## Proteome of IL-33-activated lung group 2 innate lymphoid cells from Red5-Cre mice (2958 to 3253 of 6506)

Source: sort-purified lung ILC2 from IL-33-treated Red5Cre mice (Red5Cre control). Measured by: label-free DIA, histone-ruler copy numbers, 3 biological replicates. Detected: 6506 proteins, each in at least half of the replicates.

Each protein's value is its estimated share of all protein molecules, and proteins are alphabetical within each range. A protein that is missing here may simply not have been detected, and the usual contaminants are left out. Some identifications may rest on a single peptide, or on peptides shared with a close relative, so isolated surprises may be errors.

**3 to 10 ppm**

| gene name | protein name |
| --- | --- |
| A2m | Alpha-2-macroglobulin-P |
| Aatf | Protein AATF |
| Abcf3 | ATP-binding cassette sub-family F member 3 |
| Abhd10 | Palmitoyl-protein thioesterase ABHD10, mitochondrial |
| Acox3 | Peroxisomal acyl-coenzyme A oxidase 3 |
| Acss2 | Acetyl-coenzyme A synthetase, cytoplasmic |
| Adam10 | Disintegrin and metalloproteinase domain-containing protein 10 |
| Adnp | Activity-dependent neuroprotector homeobox protein |
| Agtrap | Type-1 angiotensin II receptor-associated protein |
| Alkbh5 | RNA demethylase ALKBH5 |
| Anapc4 | Anaphase-promoting complex subunit 4 |
| Arfgap1 | ADP-ribosylation factor GTPase-activating protein 1 |
| Arfrp1 | ADP-ribosylation factor-related protein 1 |
| Arid4a | AT-rich interactive domain-containing protein 4A |
| Arl2bp | ADP-ribosylation factor-like protein 2-binding protein |
| Armc6 | Armadillo repeat-containing protein 6 |
| Armc8 | Armadillo repeat-containing protein 8 |
| Atp2b4 | Plasma membrane calcium-transporting ATPase 4 |
| Atp5pf | ATP synthase peripheral stalk subunit F6, mitochondrial |
| Atp6v1d | V-type proton ATPase subunit D |
| Bag1 | BAG family molecular chaperone regulator 1 |
| Bag2 | BAG family molecular chaperone regulator 2 |
| Bag5 | BAG family molecular chaperone regulator 5 |
| Bcs1l | Mitochondrial chaperone BCS1 |
| Bphl | Serine hydrolase BPHL |
| Brd2 | Bromodomain-containing protein 2 |
| Bsg | Basigin |
| Camk2d | Calcium/calmodulin-dependent protein kinase type II subunit delta |
| Carm1 | Histone-arginine methyltransferase CARM1 |
| Casp7 | Caspase-7 |
| Castor1 | Cytosolic arginine sensor for mTORC1 subunit 1 |
| Cavin1 | Caveolae-associated protein 1 |
| Ccdc22 | Coiled-coil domain-containing protein 22 |
| Ccdc6 | Coiled-coil domain-containing protein 6 |
| Ccdc86 | Coiled-coil domain-containing protein 86 |
| Ccz1 | Vacuolar fusion protein CCZ1 homolog |
| Cd226 | CD226 antigen |
| Cd69 | Early activation antigen CD69 |
| Chlsn | Cholesin |
| Chmp1a | Charged multivesicular body protein 1a |
| Chn2 | Beta-chimaerin |
| Clasp2 | CLIP-associating protein 2 |
| Cmtm6 | CKLF-like MARVEL transmembrane domain-containing protein 6 |
| Cnih4 | Protein cornichon homolog 4 |
| Cnot3 | CCR4-NOT transcription complex subunit 3 |
| Coa3 | Cytochrome c oxidase assembly factor 3 homolog, mitochondrial |
| Coasy | Bifunctional coenzyme A synthase |
| Cobll1 | Cordon-bleu protein-like 1 |
| Crk | Adapter molecule crk |
| Ctr9 | RNA polymerase-associated protein CTR9 homolog |
| Ctsh | Pro-cathepsin H |
| Custos | Protein CUSTOS |
| Cytip | Cytohesin-interacting protein |
| Dbr1 | Lariat debranching enzyme |
| Dcaf13 | DDB1- and CUL4-associated factor 13 |
| Dctd | Deoxycytidylate deaminase |
| Dcun1d5 | DCN1-like protein 5 |
| Dcxr | L-xylulose reductase |
| Ddrgk1 | DDRGK domain-containing protein 1 |
| Ddx19a | ATP-dependent RNA helicase DDX19A |
| Ddx52 | Probable ATP-dependent RNA helicase DDX52 |
| Ddx54 | ATP-dependent RNA helicase DDX54 |
| Derl2 | Derlin-2 |
| Dgat1 | Diacylglycerol O-acyltransferase 1 |
| Dgka | Diacylglycerol kinase alpha |
| Dhx36 | ATP-dependent DNA/RNA helicase DHX36 |
| Dhx8 | ATP-dependent RNA helicase DHX8 |
| Diablo | Diablo IAP-binding mitochondrial protein |
| Dis3l2 | DIS3-like exonuclease 2 |
| Dnajb4 | DnaJ homolog subfamily B member 4 |
| Dnmt3a | DNA (cytosine-5)-methyltransferase 3A |
| Dpp9 | Dipeptidyl peptidase 9 |
| Dtx3l | E3 ubiquitin-protein ligase DTX3L |
| Dus3l | tRNA-dihydrouridine(47) synthase [NAD(P)(+)]-like |
| Dync1li2 | Cytoplasmic dynein 1 light intermediate chain 2 |
| E2f4 | Transcription factor E2F4 |
| Ecsit | Evolutionarily conserved signaling intermediate in Toll pathway, mitochondrial |
| Efr3a | Protein EFR3 homolog A |
| Eif4e2 | Eukaryotic translation initiation factor 4E type 2 |
| Eipr1 | EARP and GARP complex-interacting protein 1 |
| Endog | Endonuclease G, mitochondrial |
| Erlin2 | Erlin-2 |
| Faf1 | FAS-associated factor 1 |
| Fbxo3 | F-box only protein 3 |
| Fcgr2 | Low affinity immunoglobulin gamma Fc region receptor II |
| Gadd45gip1 | Large ribosomal subunit protein mL64 |
| Galnt2 | Polypeptide N-acetylgalactosaminyltransferase 2 |
| Gbf1 | Golgi-specific brefeldin A-resistance guanine nucleotide exchange factor 1 |
| Gcsh | Glycine cleavage system H protein, mitochondrial |
| Gfm2 | Ribosome-releasing factor 2, mitochondrial |
| Gmeb1 | Glucocorticoid modulatory element-binding protein 1 |
| Gmpr2 | GMP reductase 2 |
| Gnaq | Guanine nucleotide-binding protein G(q) subunit alpha |
| Golph3 | Golgi phosphoprotein 3 |
| Gosr1 | Golgi SNAP receptor complex member 1 |
| Gpaa1 | GPI-anchor transamidase component GPAA1 |
| Grk6 | G protein-coupled receptor kinase 6 |
| Gsk3a | Glycogen synthase kinase-3 alpha |
| H2-Eb1 | H-2 class II histocompatibility antigen, I-A beta chain |
| H2-T23 | H-2 class I histocompatibility antigen, D-37 alpha chain |
| Hagh | Hydroxyacylglutathione hydrolase, mitochondrial |
| Hdac3 | Histone deacetylase 3 |
| Heatr3 | HEAT repeat-containing protein 3 |
| Hectd3 | E3 ubiquitin-protein ligase HECTD3 |
| Hexim1 | Protein HEXIM1 |
| Hmgcs1 | Hydroxymethylglutaryl-CoA synthase, cytoplasmic |
| Hspbap1 | HSPB1-associated protein 1 |
| Huwe1 | E3 ubiquitin-protein ligase HUWE1 |
| Iba57 | Iron-sulfur cluster assembly factor IBA57, mitochondrial |
| Ikbkg | NF-kappa-B essential modulator |
| Il33 | Interleukin-33 |
| Inf2 | Inverted formin-2 |
| Ino80b | INO80 complex subunit B |
| Ints1 | Integrator complex subunit 1 |
| Ints11 | Integrator complex subunit 11 |
| Ints14 | Integrator complex subunit 14 |
| Irf2bp1 | Interferon regulatory factor 2-binding protein 1 |
| Irf2bpl | Probable E3 ubiquitin-protein ligase IRF2BPL |
| Ist1 | IST1 homolog |
| Jade2 | E3 ubiquitin-protein ligase Jade-2 |
| Jagn1 | Protein jagunal homolog 1 |
| Jak3 | Tyrosine-protein kinase JAK3 |
| Kat7 | Histone acetyltransferase KAT7 |
| Kdm2a | Lysine-specific demethylase 2A |
| Keap1 | Kelch-like ECH-associated protein 1 |
| Kti12 | Protein KTI12 homolog |
| Kyat3 | Kynurenine--oxoglutarate transaminase 3 |
| Lamtor5 | Ragulator complex protein LAMTOR5 |
| Las1l | Ribosomal biogenesis protein LAS1L |
| Lck | Proto-oncogene tyrosine-protein kinase LCK |
| Lcmt1 | Leucine carboxyl methyltransferase 1 |
| Lgalsl | Galectin-related protein |
| Lpcat1 | Lysophosphatidylcholine acyltransferase 1 |
| Lrpap1 | Alpha-2-macroglobulin receptor-associated protein |
| Lrrc57 | Leucine-rich repeat-containing protein 57 |
| Lss | Lanosterol synthase |
| Mad1l1 | Mitotic spindle assembly checkpoint protein MAD1 |
| Magt1 | Dolichyl-diphosphooligosaccharide--protein glycosyltransferase subunit MAGT1 |
| Manba | Beta-mannosidase |
| Marchf5 | E3 ubiquitin-protein ligase MARCHF5 |
| Max | Protein max |
| Mbd1 | Methyl-CpG-binding domain protein 1 |
| Mettl16 | RNA N(6)-adenosine-methyltransferase METTL16 |
| Mgat1 | Alpha-1,3-mannosyl-glycoprotein 2-beta-N-acetylglucosaminyltransferase |
| Mif4gd | MIF4G domain-containing protein |
| Mindy1 | Ubiquitin carboxyl-terminal hydrolase MINDY-1 |
| Mmgt1 | ER membrane protein complex subunit 5 |
| Mphosph10 | U3 small nucleolar ribonucleoprotein protein MPP10 |
| Mpp1 | 55 kDa erythrocyte membrane protein |
| Mrpl33 | Large ribosomal subunit protein bL33m |
| Mrpl58 | Large ribosomal subunit protein mL62 |
| Mrps12 | Small ribosomal subunit protein uS12m |
| Mrps18a | Large ribosomal subunit protein mL66 |
| Mt-Cyb | Cytochrome b |
| Mtfr1l | Mitochondrial fission regulator 1-like |
| Mtnd4 | NADH-ubiquinone oxidoreductase chain 4 |
| Mtx2 | Metaxin-2 |
| Mvb12a | Multivesicular body subunit 12A |
| Myh1 | Myosin-1 |
| Myo18a | Unconventional myosin-XVIIIa |
| Naa38 | N-alpha-acetyltransferase 38, NatC auxiliary subunit |
| Nebl | LIM zinc-binding domain-containing Nebulette |
| Nek9 | Serine/threonine-protein kinase Nek9 |
| Nfyb | Nuclear transcription factor Y subunit beta |
| Nln | Neurolysin, mitochondrial |
| Nol11 | Nucleolar protein 11 |
| Nol12 | Nucleolar protein 12 |
| Nol6 | Nucleolar protein 6 |
| Npnt | Nephronectin |
| Nsd3 | Histone-lysine N-methyltransferase NSD3 |
| Ogfr | Opioid growth factor receptor |
| Oxsm | 3-oxoacyl-[acyl-carrier-protein] synthase, mitochondrial |
| Parn | Poly(A)-specific ribonuclease PARN |
| Pbrm1 | Protein polybromo-1 |
| Pcyt1a | Choline-phosphate cytidylyltransferase A |
| Pdcl | Phosducin-like protein |
| Pdpk1 | 3-phosphoinositide-dependent protein kinase 1 |
| Phax | Phosphorylated adapter RNA export protein |
| Pigu | GPI-anchor transamidase component PIGU |
| Pih1d1 | PIH1 domain-containing protein 1 |
| Plcg1 | 1-phosphatidylinositol 4,5-bisphosphate phosphodiesterase gamma-1 |
| Pnkd | Probable thioesterase PNKD |
| Polr1d | DNA-directed RNA polymerases I and III subunit RPAC2 |
| Polr1f | DNA-directed RNA polymerase I subunit RPA43 |
| Pon3 | Serum paraoxonase/lactonase 3 |
| Pop1 | Processing of 1, ribonuclease P/MRP family, (S. cerevisiae) |
| Ppig | Peptidyl-prolyl cis-trans isomerase G |
| Ppil2 | RING-type E3 ubiquitin-protein ligase PPIL2 |
| Ppp3cb | Serine/threonine-protein phosphatase 2B catalytic subunit beta isoform |
| Prkag2 | 5'-AMP-activated protein kinase subunit gamma-2 |
| Prp4k | Serine/threonine-protein kinase PRP4 homolog |
| Prpf18 | Pre-mRNA-splicing factor 18 |
| Prrc2a | Protein PRRC2A |
| Psd4 | PH and SEC7 domain-containing protein 4 |
| Ptges2 | Prostaglandin E synthase 2 |
| Ptpmt1 | Phosphatidylglycerophosphatase and protein-tyrosine phosphatase 1 |
| Ptrhd1 | Putative peptidyl-tRNA hydrolase PTRHD1 |
| Pwp1 | Periodic tryptophan protein 1 homolog |
| Q9CWU4 | UPF0690 protein C1orf52 homolog |
| Rab3gap1 | Rab3 GTPase-activating protein catalytic subunit |
| Rabgap1l | Rab GTPase-activating protein 1-like |
| Rbm38 | RNA-binding protein 38 |
| Rexo4 | RNA exonuclease 4 |
| Rfc1 | Replication factor C subunit 1 |
| Rfx1 | MHC class II regulatory factor RFX1 |
| Riox1 | Ribosomal oxygenase 1 |
| Rnf126 | E3 ubiquitin-protein ligase RNF126 |
| Rngtt | mRNA-capping enzyme |
| Rock1 | Rho-associated protein kinase 1 |
| Rpap3 | RNA polymerase II-associated protein 3 |
| Rpl3l | Large ribosomal subunit protein uL3-like |
| Rpp38 | Ribonuclease P protein subunit p38 |
| Rrp12 | RRP12-like protein |
| Rrp15 | RRP15-like protein |
| Rrp8 | Ribosomal RNA-processing protein 8 |
| Rufy1 | RUN and FYVE domain-containing protein 1 |
| Runx2 | Runt-related transcription factor 2 |
| Rwdd4 | RWD domain-containing protein 4 |
| Saraf | Store-operated calcium entry-associated regulatory factor |
| Sbno1 | Protein strawberry notch homolog 1 |
| Scrn2 | Secernin-2 |
| Sephs2 | Selenide, water dikinase 2 |
| Septin8 | Septin-8 |
| Serhl | Serine hydrolase-like protein |
| Serpinc1 | Antithrombin-III |
| Slc1a5 | Neutral amino acid transporter B(0) |
| Slc2a3 | Solute carrier family 2, facilitated glucose transporter member 3 |
| Smap1 | Stromal membrane-associated protein 1 |
| Smarcd1 | SWI/SNF-related matrix-associated actin-dependent regulator of chromatin subfamily D member 1 |
| Snap47 | Synaptosomal-associated protein 47 |
| Snapin | SNARE-associated protein Snapin |
| Snrnp27 | U4/U6.U5 small nuclear ribonucleoprotein 27 kDa protein |
| Snx17 | Sorting nexin-17 |
| Snx20 | Sorting nexin-20 |
| Sptlc1 | Serine palmitoyltransferase 1 |
| Sptlc2 | Serine palmitoyltransferase 2 |
| Stag1 | Cohesin subunit SA-1 |
| Stat5a | Signal transducer and activator of transcription 5A |
| Steep1 | STING ER exit protein |
| Stn1 | CST complex subunit STN1 |
| Stx12 | Syntaxin-12 |
| Stx5 | Syntaxin-5 |
| Suds3 | Sin3 histone deacetylase corepressor complex component SDS3 |
| Supv3l1 | ATP-dependent RNA helicase SUPV3L1, mitochondrial |
| Surf1 | Surfeit locus protein 1 |
| Syap1 | Synapse-associated protein 1 |
| Sytl2 | Synaptotagmin-like protein 2 |
| Tamm41 | Phosphatidate cytidylyltransferase, mitochondrial |
| Tapbpl | Tapasin-related protein |
| Tars2 | Threonine--tRNA ligase, mitochondrial |
| Tbc1d10a | TBC1 domain family member 10A |
| Tbce | Tubulin-specific chaperone E |
| Tbpl1 | TATA box-binding protein-like 1 |
| Terf2 | Telomeric repeat-binding factor 2 |
| Tf | Serotransferrin |
| Tgm2 | Protein-glutamine gamma-glutamyltransferase 2 |
| Tigar | Fructose-2,6-bisphosphatase TIGAR |
| Timm22 | Mitochondrial import inner membrane translocase subunit Tim22 |
| Tmc5 | Transmembrane channel-like protein 5 |
| Tmem254 | Transmembrane protein 254 |
| Tmem30a | Cell cycle control protein 50A |
| Tnfrsf18 | Tumor necrosis factor receptor superfamily member 18 |
| Tnip1 | TNFAIP3-interacting protein 1 |
| Tomm20 | Mitochondrial import receptor subunit TOM20 homolog |
| Tp53rkb | EKC/KEOPS complex subunit Tp53rkb |
| Trabd | TraB domain-containing protein |
| Traf2 | TNF receptor-associated factor 2 |
| Trim14 | Tripartite motif-containing protein 14 |
| Trim21 | E3 ubiquitin-protein ligase TRIM21 |
| Trim56 | E3 ubiquitin-protein ligase TRIM56 |
| Trmt1l | tRNA (guanine(27)-N(2))-dimethyltransferase |
| Trp53i11 | Tumor protein p53-inducible protein 11 |
| Tubgcp2 | Gamma-tubulin complex component 2 |
| Tubgcp3 | Gamma-tubulin complex component 3 |
| Tut1 | Speckle targeted PIP5K1A-regulated poly(A) polymerase |
| Txndc9 | Thioredoxin domain-containing protein 9 |
| Ube2b | Ubiquitin-conjugating enzyme E2 B |
| Ube2v2 | Ubiquitin-conjugating enzyme E2 variant 2 |
| Ubr4 | E3 ubiquitin-protein ligase UBR4 |
| Uqcc2 | Ubiquinol-cytochrome c reductase complex assembly factor 2 |
| Usp25 | Ubiquitin carboxyl-terminal hydrolase 25 |
| Usp3 | Ubiquitin carboxyl-terminal hydrolase 3 |
| Vps37b | Vacuolar protein sorting-associated protein 37B |
| Vps4a | Vacuolar protein sorting-associated protein 4A |
| Vti1b | Vesicle transport through interaction with t-SNAREs homolog 1B |
| Wdr55 | WD repeat-containing protein 55 |
| Wdr74 | WD repeat-containing protein 74 |
| Wdr76 | WD repeat-containing protein 76 |
| Yars2 | Tyrosine--tRNA ligase, mitochondrial |
| Yipf5 | Protein YIPF5 |
| Ythdf3 | YTH domain-containing family protein 3 |
| Zbtb7a | Zinc finger and BTB domain-containing protein 7A |
| Zfr | Zinc finger RNA-binding protein |
| Znf22 | Zinc finger protein 22 |
| Znf326 | DBIRD complex subunit ZNF326 |
| Zw10 | Centromere/kinetochore protein zw10 homolog |